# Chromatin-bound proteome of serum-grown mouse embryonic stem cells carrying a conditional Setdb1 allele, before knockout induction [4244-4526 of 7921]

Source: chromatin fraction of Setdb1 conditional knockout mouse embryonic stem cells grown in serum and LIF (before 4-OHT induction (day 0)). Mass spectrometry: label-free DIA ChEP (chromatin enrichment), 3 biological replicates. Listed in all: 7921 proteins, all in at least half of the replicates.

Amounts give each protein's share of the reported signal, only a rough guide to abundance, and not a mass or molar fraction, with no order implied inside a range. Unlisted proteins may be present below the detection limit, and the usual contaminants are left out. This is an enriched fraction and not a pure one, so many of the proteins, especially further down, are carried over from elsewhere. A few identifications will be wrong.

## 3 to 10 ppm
1110065P20Rik (RIKEN cDNA 1110065P20 gene); Add1 (Alpha-adducin): annotated in: cytoplasm and cytoskeleton; Adi1 (Acireductone dioxygenase): annotated in: cytoplasm and nucleus; Agap3 (Arf-GAP with GTPase, ANK repeat and PH domain-containing protein 3): annotated in: cytoplasm; Akt2 (RAC-beta serine/threonine-protein kinase): annotated in: cytoplasm and nucleus; Aldh16a1 (Aldehyde dehydrogenase family 16 member A1); Aldh4a1 (Delta-1-pyrroline-5-carboxylate dehydrogenase, mitochondrial): annotated in: mitochondrion; Ankrd10 (Ankyrin repeat domain-containing protein 10); Ankrd27 (Ankyrin repeat domain-containing protein 27): annotated in: early endosome and late endosome; Anxa2 (Annexin A2): annotated in: secreted and extracellular space; Ap1m2 (AP-1 complex subunit mu-2): annotated in: Golgi and cytoplasmic vesicle; Apbb2 (Amyloid beta precursor protein binding family B member 2): annotated in: endoplasmic reticulum and Golgi; Arfgap1 (ADP-ribosylation factor GTPase-activating protein 1): annotated in: cytoplasm and Golgi; Arhgef16 (Rho guanine nucleotide exchange factor 16): annotated in: cytoplasm; Arl6 (ADP-ribosylation factor-like protein 6): annotated in: cell projection and cilium membrane; Armt1 (Damage-control phosphatase ARMT1); Atad3a (ATPase family AAA domain-containing protein 3A): annotated in: mitochondrion; Atf4 (Cyclic AMP-dependent transcription factor ATF-4): annotated in: nucleus and cytoplasm; Atg3 (Ubiquitin-like-conjugating enzyme ATG3): annotated in: cytoplasm; Atg5 (Autophagy protein 5): annotated in: cytoplasm and preautophagosomal structure membrane.
Atl2 (Atlastin-2): annotated in: endoplasmic reticulum; Atp5po (ATP synthase peripheral stalk subunit OSCP, mitochondrial): annotated in: mitochondrion; Atxn7l3 (Ataxin-7-like protein 3): annotated in: nucleus; Bckdha (2-oxoisovalerate dehydrogenase subunit alpha); Bdp1 (Transcription factor TFIIIB component B'' homolog): annotated in: nucleus; Bin2 (Bridging integrator 2): annotated in: cytoplasm and cell projection; Brd10 (RIKEN cDNA 9930021J03 gene); Bsg (Basigin): annotated in: cell membrane and photoreceptor inner segment; Calu (Calumenin): annotated in: endoplasmic reticulum and Golgi; Cast (Calpastatin); Ccdc120 (Coiled-coil domain-containing protein 120): annotated in: cytoplasm and cytoskeleton; Ccdc50 (Coiled-coil domain containing 50); Ccdc71l (Coiled-coil domain containing 71 like); Cdc26 (Anaphase-promoting complex subunit CDC26): annotated in: nucleus; Cdc42bpg (Serine/threonine-protein kinase MRCK gamma): annotated in: cytoplasm; Cdc6 (Cell division control protein 6 homolog): annotated in: nucleus and cytoplasm; Cenpw (Centromere protein W): annotated in: nucleus and chromosome; Cep162 (Centrosomal protein of 162 kDa): annotated in: cytoplasm and cytoskeleton; Cep295 (Centrosomal protein of 295 kDa): annotated in: cytoplasm and cytoskeleton; Cep57l1 (Centrosomal protein 57kDa-like protein 1).
Cep72 (Centrosomal protein of 72 kDa): annotated in: cytoplasm and cytoskeleton; Cers5 (Ceramide synthase 5); Chka (Choline kinase alpha): annotated in: cytoplasm and cytosol; Chmp1b2 (Charged multivesicular body protein 1B2): annotated in: cytoplasm and cytosol; Ckmt1 (Creatine kinase U-type, mitochondrial): annotated in: mitochondrion; Clasp2 (CLIP-associating protein 2): annotated in: cytoplasm and cytoskeleton; Clpx (ATP-dependent clpX-like chaperone, mitochondrial): annotated in: mitochondrion; Cmip (C-Maf-inducing protein): annotated in: nucleus and cytoplasm; Cmtr2 (Cap-specific mRNA (nucleoside-2'-O-)-methyltransferase 2): annotated in: nucleus and cytoplasm; Cnnm3 (Metal transporter CNNM3): annotated in: cell membrane; Cnot10 (CCR4-NOT transcription complex subunit 10): annotated in: cytoplasm and nucleus; Cnot11 (CCR4-NOT transcription complex subunit 11): annotated in: cytoplasm and nucleus; Cnpy2 (Protein canopy homolog 2): annotated in: endoplasmic reticulum; Cog1 (Conserved oligomeric Golgi complex subunit 1): annotated in: Golgi; Cog5 (Conserved oligomeric Golgi complex subunit 5): annotated in: cytoplasm and cytosol; Cpt1a (Carnitine O-palmitoyltransferase 1, liver isoform): annotated in: mitochondrion; Crip1 (Cysteine-rich protein 1); Ctnnal1 (Alpha-catulin): annotated in: cytoplasm and cytoskeleton; Cutc (Copper homeostasis protein cutC homolog): annotated in: cytoplasm and nucleus; Cyp51a1 (Lanosterol 14-alpha demethylase): annotated in: endoplasmic reticulum and microsome membrane.
Dbn1 (Drebrin): annotated in: cytoplasm and cell projection; Dctn3 (Dynactin subunit 3): annotated in: cytoplasm and cytoskeleton; Dctn5 (Dynactin subunit 5): annotated in: cytoplasm and cytoskeleton; Dcun1d4 (DCN1-like protein 4): annotated in: nucleus; Degs1 (Sphingolipid delta(4)-desaturase DES1): annotated in: mitochondrion and endoplasmic reticulum; Dennd2a (DENN domain-containing protein 2A): annotated in: cytoplasm and cytoskeleton; Dnm3 (Dynamin-3): annotated in: cytoplasm and cytoskeleton; Dstyk (Dual serine/threonine and tyrosine protein kinase): annotated in: cytoplasm and cell membrane; Dvl1 (Segment polarity protein dishevelled homolog DVL-1): annotated in: cell membrane and cytoplasm; Ei24 (Etoposide-induced protein 2.4): annotated in: nucleus and cytoplasm; Eif4ebp1 (Eukaryotic translation initiation factor 4E-binding protein 1): annotated in: cytoplasm and nucleus; Elf3 (ETS-related transcription factor Elf-3): annotated in: cytoplasm and nucleus; Emb (Embigin): annotated in: cell membrane and synapse; Eml4 (Echinoderm microtubule-associated protein-like 4): annotated in: cytoplasm and cytoskeleton; Esyt1 (Extended synaptotagmin-1): annotated in: endoplasmic reticulum and cell membrane; Exoc2 (Exocyst complex component 2): annotated in: midbody and midbody ring; Exoc5 (Exocyst complex component 5): annotated in: cytoplasm and midbody; FAM120A (Constitutive coactivator of PPAR-gamma-like protein 1): annotated in: cytoplasm and cell membrane; Fam136a (Protein FAM136A); Fastkd2 (FAST kinase domain-containing protein 2, mitochondrial): annotated in: mitochondrion.
Fbll1 (RNA 2'-O-methyltransferase FBLL1): annotated in: nucleus and nucleolus; Fbrs (Fibrosin); Fbrsl1 (Fibrosin-like 1); Fbxl18 (F-box and leucine-rich repeat protein 18); Fbxo30 (F-box only protein 30); Fkbp11 (Peptidyl-prolyl cis-trans isomerase FKBP11): annotated in: membrane; Flcn (Folliculin): annotated in: lysosome and cytoplasm; Flnc (Filamin-C): annotated in: cytoplasm and membrane; Gclc (Glutamate--cysteine ligase catalytic subunit); Gemin2 (Gem-associated protein 2): annotated in: nucleus and gem; Gemin6 (Gem-associated protein 6): annotated in: nucleus and nucleoplasm; Gfm1 (Elongation factor G, mitochondrial): annotated in: mitochondrion; Ggct (Gamma-glutamylcyclotransferase); Gigyf1 (GRB10-interacting GYF protein 1); Gldc (Glycine dehydrogenase (decarboxylating), mitochondrial): annotated in: mitochondrion; Glg1 (Golgi apparatus protein 1): annotated in: cell membrane and Golgi; Gmfg (Glia maturation factor gamma); Gnpda1 (Glucosamine-6-phosphate deaminase 1): annotated in: cytoplasm; Gpaa1 (GPI-anchor transamidase component GPAA1): annotated in: endoplasmic reticulum; Gpcpd1 (Glycerophosphocholine phosphodiesterase GPCPD1): annotated in: cytoplasm and cytosol.
Gpx1 (Glutathione peroxidase 1): annotated in: cytoplasm and mitochondrion; Gramd4 (GRAM domain-containing protein 4): annotated in: mitochondrion and endoplasmic reticulum; Grpel1 (GrpE protein homolog 1, mitochondrial): annotated in: mitochondrion; Grsf1 (G-rich sequence factor 1): annotated in: mitochondrion; Gspt2 (Eukaryotic peptide chain release factor GTP-binding subunit ERF3B): annotated in: cytoplasm; Gstt2 (Glutathione S-transferase theta-2): annotated in: cytoplasm and cytosol; H2-K1 (H-2 class I histocompatibility antigen, K-B alpha chain): annotated in: membrane; Hagh (Hydroxyacylglutathione hydrolase, mitochondrial): annotated in: mitochondrion and cytoplasm; Haus1 (HAUS augmin-like complex subunit 1): annotated in: cytoplasm and cytoskeleton; Hdac6 (Protein deacetylase HDAC6): annotated in: cytoplasm and cytoskeleton; Hip1r (Huntingtin-interacting protein 1-related protein): annotated in: cytoplasm and perinuclear region; Hook1 (Protein Hook homolog 1): annotated in: cytoplasm and cytoskeleton; Hook3 (Protein Hook homolog 3): annotated in: cytoplasm and cytoskeleton; Hscb (HscB iron-sulfur cluster co-chaperone); Hsd17b4 (Peroxisomal multifunctional enzyme type 2): annotated in: peroxisome; Hus1 (Checkpoint protein HUS1): annotated in: nucleus and cytoplasm; Iah1 (Isoamyl acetate-hydrolyzing esterase 1 homolog); Iap (IgE-binding protein); Iars2 (Isoleucine--tRNA ligase, mitochondrial): annotated in: mitochondrion; Igfbp2 (Insulin-like growth factor-binding protein 2): annotated in: secreted.
Ino80e (INO80 complex subunit E); Ipmk (Inositol polyphosphate multikinase): annotated in: nucleus; Iqcb1 (IQ calmodulin-binding motif-containing protein 1): annotated in: cytoplasm and cytoskeleton; Irs2 (Insulin receptor substrate 2): annotated in: cytoplasm and cytosol; Junb (Transcription factor JunB): annotated in: nucleus; Kif1c (Kinesin-like protein KIF1C): annotated in: cytoplasm and cytoskeleton; Klhl7 (Kelch-like protein 7): annotated in: nucleus and cytoplasm; Kmt5a ([histone H4]-lysine(20) N-methyltransferase); Kras (GTPase KRas): annotated in: cell membrane and endomembrane system; Krt20 (Keratin, type I cytoskeletal 20); Lama5 (Laminin subunit alpha-5): annotated in: secreted and extracellular space; Lpcat1 (Lysophosphatidylcholine acyltransferase 1): annotated in: endoplasmic reticulum and Golgi; Lrch1 (Leucine-rich repeat and calponin homology domain-containing protein 1): annotated in: cytoplasm; Lss (Lanosterol synthase): annotated in: endoplasmic reticulum; Lztr1 (Leucine-zipper-like transcriptional regulator 1): annotated in: endomembrane system and recycling endosome; Mad2l1bp (MAD2L1-binding protein): annotated in: nucleus and nucleoplasm; Mageb4 (Melanoma-associated antigen B4): annotated in: cytoplasm; Map7 (Microtubule-associated protein 7); Mapk4 (Mitogen-activated protein kinase 4): annotated in: cytoplasm and nucleus; Med22 (Mediator of RNA polymerase II transcription subunit 22): annotated in: nucleus.
Med27 (Mediator of RNA polymerase II transcription subunit 27): annotated in: nucleus; Med30 (Mediator of RNA polymerase II transcription subunit 30): annotated in: nucleus; Med7 (Mediator of RNA polymerase II transcription subunit 7): annotated in: nucleus; Mef2d (Myocyte enhancer factor 2D); Mettl9 (Protein-L-histidine N-pros-methyltransferase): annotated in: endoplasmic reticulum and mitochondrion; Mix23 (Protein MIX23); Mlec (Malectin): annotated in: endoplasmic reticulum; Mlst8 (Target of rapamycin complex subunit LST8): annotated in: lysosome and cytoplasm; Mmut (Methylmalonyl-CoA mutase, mitochondrial): annotated in: mitochondrion and cytoplasm; Mob2 (MOB kinase activator 2): annotated in: nucleus and cytoplasm; Mon2 (Protein MON2 homolog): annotated in: early endosome membrane; Mrnip (MRN complex-interacting protein): annotated in: nucleus and nucleoplasm; Mrps31 (Small ribosomal subunit protein mS31): annotated in: mitochondrion; Myh14 (Myosin-14); Myh7b (Myosin-7B): annotated in: membrane; Myo10 (Unconventional myosin-X): annotated in: cytoplasm and cytosol; N4bp3 (NEDD4-binding protein 3): annotated in: cytoplasmic vesicle and cell projection; Naa16 (N-alpha-acetyltransferase 16, NatA auxiliary subunit); Naa35 (N-alpha-acetyltransferase 35, NatC auxiliary subunit): annotated in: cytoplasm; Ncstn (Nicastrin): annotated in: membrane and cytoplasmic vesicle membrane.
Ndufa12 (NADH dehydrogenase [ubiquinone] 1 alpha subcomplex subunit 12): annotated in: mitochondrion; Ndufs1 (NADH-ubiquinone oxidoreductase 75 kDa subunit, mitochondrial): annotated in: mitochondrion; Ndufs2 (NADH dehydrogenase [ubiquinone] iron-sulfur protein 2, mitochondrial): annotated in: mitochondrion; Nek2 (Serine/threonine-protein kinase Nek2): annotated in: nucleus and nucleolus; Nemf (Ribosome quality control complex subunit NEMF): annotated in: cytoplasm and cytosol; Nfkb2 (Nuclear factor NF-kappa-B p100 subunit): annotated in: nucleus and cytoplasm; Nln (Neurolysin, mitochondrial): annotated in: mitochondrion and cytoplasm; Nol4l (Nucleolar protein 4-like); Npepl1 (Probable aminopeptidase NPEPL1); Nt5dc2 (5'-nucleotidase domain containing 2); Nudt3 (Diphosphoinositol polyphosphate phosphohydrolase 1): annotated in: cytoplasm and nucleus; Ogdhl (oxoglutarate dehydrogenase (succinyl-transferring)); Otud7b (OTU domain-containing protein 7B): annotated in: cytoplasm and nucleus; Oxct1 (Succinyl-CoA:3-ketoacid coenzyme A transferase 1, mitochondrial): annotated in: mitochondrion; P3h1 (Prolyl 3-hydroxylase 1): annotated in: endoplasmic reticulum and secreted; Pagr1a (PAXIP1-associated glutamate-rich protein 1A): annotated in: nucleus; Pakap (PALM2-AKAP2 fusion protein): annotated in: apical cell membrane; Parp12 (Protein mono-ADP-ribosyltransferase PARP12): annotated in: nucleus and Golgi; Pcbp3 (Poly(rC)-binding protein 3): annotated in: cytoplasm; Pcmtd2 (Protein-L-isoaspartate O-methyltransferase domain-containing protein 2): annotated in: cytoplasm.
Pcyt2 (Ethanolamine-phosphate cytidylyltransferase); Pef1 (Peflin): annotated in: cytoplasm and endoplasmic reticulum; Pfkfb1 (6-phosphofructo-2-kinase/fructose-2,6-bisphosphatase 1); Pfkfb2 (6-phosphofructo-2-kinase/fructose-2,6-bisphosphatase 2); Phaf1 (Phagosome assembly factor 1): annotated in: cytoplasm and preautophagosomal structure; Phf21a (PHD finger protein 21A); Phlda2 (Pleckstrin homology-like domain family A member 2): annotated in: cytoplasm and membrane; Phldb1 (Pleckstrin homology-like domain family B member 1); Pibf1 (Progesterone immunomodulatory binding factor 1); Pikfyve (1-phosphatidylinositol 3-phosphate 5-kinase): annotated in: endosome membrane and early endosome membrane; Plekha5 (Pleckstrin homology domain containing, family A member 5); Pls3 (Plastin-3); Pltp (Phospholipid transfer protein): annotated in: secreted and nucleus; Pnpla6 (Patatin-like phospholipase domain-containing protein 6): annotated in: endoplasmic reticulum; Poglut1 (Protein O-glucosyltransferase 1): annotated in: endoplasmic reticulum; Ppa2 (Inorganic pyrophosphatase 2, mitochondrial): annotated in: mitochondrion; Praf2 (PRA1 family protein 2): annotated in: endosome membrane; Prkar2a (cAMP-dependent protein kinase type II-alpha regulatory subunit); Psmb5 (Proteasome subunit beta type-5): annotated in: cytoplasm and nucleus; Psmg3 (Proteasome assembly chaperone 3).
Ptp4a2 (Protein tyrosine phosphatase type IVA 2): annotated in: cell membrane and early endosome; Pum2 (Pumilio homolog 2): annotated in: cytoplasm and cytoplasmic granule; Pus7l (Pseudouridylate synthase PUS7L); Pxn (Paxillin); Q3TEI4 (Uncharacterized protein C15orf39 homolog); Rab3il1 (RAB3A interacting protein (rabin3)-like 1); Rabgap1 (Rab GTPase-activating protein 1): annotated in: cytoplasm and cytosol; Rap1gds1 (Rap1 GTPase-GDP dissociation stimulator 1): annotated in: cytoplasm and cytosol; Rasa1 (RAS p21 protein activator 1); Relch (RAB11-binding protein RELCH): annotated in: recycling endosome and Golgi; Rfwd3 (E3 ubiquitin-protein ligase RFWD3): annotated in: nucleus and pml body; Rigi (Antiviral innate immune response receptor RIG-I): annotated in: cytoplasm and cell projection; Rita1 (RBPJ-interacting and tubulin-associated protein 1): annotated in: cytoplasm and nucleus; Rmi2 (RecQ-mediated genome instability protein 2): annotated in: nucleus; Rnf126 (E3 ubiquitin-protein ligase RNF126): annotated in: cytoplasm and nucleus; Rnf17 (RING finger protein 17): annotated in: cytoplasm and nucleus; Rnf4 (E3 ubiquitin-protein ligase RNF4): annotated in: cytoplasm and nucleus; Rnf7 (RING-box protein 2): annotated in: cytoplasm and nucleus; Rras2 (Ras-related protein R-Ras2): annotated in: cell membrane and Golgi; Rsrp1 (Arginine/serine-rich protein 1): annotated in: nucleus.
Rxra (Retinoic acid receptor RXR-alpha): annotated in: nucleus and cytoplasm; Sfmbt2 (Scm-like with four mbt domains 2); Simc1 (SUMO-interacting motif-containing protein 1): annotated in: nucleus and pml body; Slc12a4 (Solute carrier family 12 member 4): annotated in: cell membrane; Slc12a6 (Solute carrier family 12 member 6): annotated in: cell membrane and basolateral cell membrane; Slc12a7 (Solute carrier family 12 member 7): annotated in: cell membrane; Smad4 (Mothers against decapentaplegic homolog 4): annotated in: cytoplasm and nucleus; Smad7 (Mothers against decapentaplegic homolog 7): annotated in: nucleus and cytoplasm; Smap2 (Stromal membrane-associated protein 2): annotated in: cytoplasm; Snapc3 (snRNA-activating protein complex subunit 3): annotated in: nucleus; Spart (Spartin): annotated in: cytoplasm and midbody; Spast (Spastin): annotated in: membrane and endoplasmic reticulum; Spidr (DNA repair-scaffolding protein): annotated in: nucleus; Srgap2 (SLIT-ROBO Rho GTPase-activating protein 2): annotated in: cell membrane and cell projection; Srp19 (Signal recognition particle 19 kDa protein); Ssbp1 (Single-stranded DNA-binding protein); Stau2 (Double-stranded RNA-binding protein Staufen homolog 2): annotated in: cytoplasm and nucleus; Supt7l (STAGA complex 65 subunit gamma): annotated in: nucleus; Tada2a (Transcriptional adapter 2-alpha): annotated in: nucleus and chromosome; Tbce (Tubulin-specific chaperone E): annotated in: cytoplasm and cytoskeleton.
Tcf4 (Transcription factor 4): annotated in: nucleus; Tjp3 (Tight junction protein 3); Tmem237 (Transmembrane protein 237): annotated in: membrane and cell projection; Tmsb4x (Thymosin beta-4): annotated in: cytoplasm and cytoskeleton; Tnks (Poly [ADP-ribose] polymerase tankyrase-1): annotated in: cytoplasm and Golgi; Traf4 (TNF receptor-associated factor 4): annotated in: cytoplasm and nucleus; Trim23 (E3 ubiquitin-protein ligase TRIM23): annotated in: cytoplasm and endomembrane system; Trip6 (Thyroid receptor-interacting protein 6): annotated in: cytoplasm and cytoskeleton; Trp53i11 (Tumor protein p53-inducible protein 11): annotated in: membrane; Trpm7 (Transient receptor potential cation channel subfamily M member 7): annotated in: cell membrane and cytoplasmic vesicle membrane; Tsg101 (Tumor susceptibility gene 101 protein): annotated in: cytoplasm and early endosome membrane; Tsnax (Translin-associated protein X): annotated in: cytoplasm and perinuclear region; Tulp3 (Tubby-related protein 3): annotated in: nucleus and cell membrane; Tyw5 (tRNA wybutosine-synthesizing protein 5); Ubac2 (Ubiquitin-associated domain-containing protein 2): annotated in: endoplasmic reticulum; Ufsp2 (Ufm1-specific protease 2): annotated in: endoplasmic reticulum and cytoplasm; Ulk3 (Serine/threonine-protein kinase ULK3): annotated in: cytoplasm; Vipas39 (Spermatogenesis-defective protein 39 homolog): annotated in: cytoplasm and cytoplasmic vesicle; Vps33a (Vacuolar protein sorting-associated protein 33A): annotated in: cytoplasmic vesicle and late endosome membrane; Wee1 (Wee1-like protein kinase): annotated in: nucleus.
Wnk1 (Serine/threonine-protein kinase WNK1): annotated in: cytoplasm and nucleus; Wwox (WW domain-containing oxidoreductase): annotated in: cytoplasm and nucleus; Yars2 (Tyrosine--tRNA ligase, mitochondrial): annotated in: mitochondrion; Ybx3 (Y-box-binding protein 3): annotated in: cytoplasm and nucleus; Zbtb24 (Zinc finger and BTB domain-containing protein 24): annotated in: nucleus; Zbtb3 (Zinc finger and BTB domain-containing protein 3): annotated in: nucleus; Zc3h6 (Zinc finger CCCH type containing 6); Zfand2b (AN1-type zinc finger protein 2B): annotated in: endoplasmic reticulum; Zfand3 (AN1-type zinc finger protein 3); Zfat (Zinc finger protein ZFAT): annotated in: nucleus and cytoplasm; Zfhx3 (Zinc finger homeobox 3); Zfp1007 (Zinc finger protein 1007); Zfp111 (Zfp111 protein); Zfp229 (Zinc finger protein 229); Zfp358 (Zinc finger protein 358); Zfp42 (Zinc finger protein 42): annotated in: nucleus; Zfp459 (Zinc finger protein 459); Zfp626 (Zinc finger protein 626); Zfp715 (Zinc finger protein 715); Zfp873 (Zinc finger protein 873).
Zfp937 (Zinc finger protein 937); Znf618 (Zinc finger protein 618): annotated in: nucleus and chromosome; Zscan22 (Zinc finger and SCAN domain containing 22).